== PP_4959, Sensory box protein/response regulator, Pseudomonas putida ==

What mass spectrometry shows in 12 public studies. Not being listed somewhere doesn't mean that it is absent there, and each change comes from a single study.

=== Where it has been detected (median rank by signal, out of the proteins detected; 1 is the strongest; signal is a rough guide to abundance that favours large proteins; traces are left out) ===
• cultured cells | rank 760 of 2100 (10 studies, middle half 610 to 1200)

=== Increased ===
• Pseudomonas putida KT2440 wild-type strain cultures; acetate vs glucose as carbon source: 5.3-fold (n=3)
• Pseudomonas putida KT2440 CRISPRi strains engineered for isoprenol production; CRISPRi PP_0368+PP_0751+PP_0812+PP_0815 vs control strain: 2.5-fold (n=3)
• Pseudomonas putida KT2440 CRISPRi strains engineered for isoprenol production; CRISPRi PP_0368+PP_0812+PP_0813+PP_0815 vs control strain: 2.2-fold (n=3)
• Pseudomonas putida KT2440 CRISPRi strains engineered for isoprenol production; CRISPRi PP_0812+PP_0815+PP_4189 vs control strain: 2.3-fold (n=3)
• Pseudomonas putida KT2440 CRISPRi strains engineered for isoprenol production; CRISPRi PP_0813+PP_0814+PP_0815 vs control strain: 4.5-fold (n=3)
• Pseudomonas putida KT2440 cells; 0.5 uM PQQ vs DMSO, start-phase culture: 1.7-fold (n=4)
• Pseudomonas putida KT2440 cells; 50 uM PQQ vs DMSO, start-phase culture: 1.9-fold (n=4)

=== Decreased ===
• engineered Pseudomonas putida KT2440 strain grown in M9 minimal medium; L-malate added to D-alanine vs D-alanine alone: 4-fold (n=3)
• cells of engineered Pseudomonas putida KT2440 strains; evolved strain LSM1 vs parental strain JE3692, both in glucose minimal medium: 7.2-fold (n=4)
• cells of engineered Pseudomonas putida KT2440 strains; evolved strain LSM1 vs parental strain JE3692, both in high sugar mixture medium: 3.4-fold (n=4)
• Pseudomonas putida KT2440 carrying an empty vector; 1 g/L isoprenol vs no isoprenol: 7.3-fold (n=4)
• Pseudomonas putida KT2440 engineered strain 2595; 48 h vs 8 h in deepwell plates: 1.9-fold (n=3)
• Pseudomonas putida KT2440 engineered strain 2595; 48 h vs 8 h in tubes: 6-fold (n=3)
• Pseudomonas putida KT2440 CRISPRi strains engineered for isoprenol production; CRISPRi PP_0751+PP_4191 vs control strain: 2.8-fold (n=3)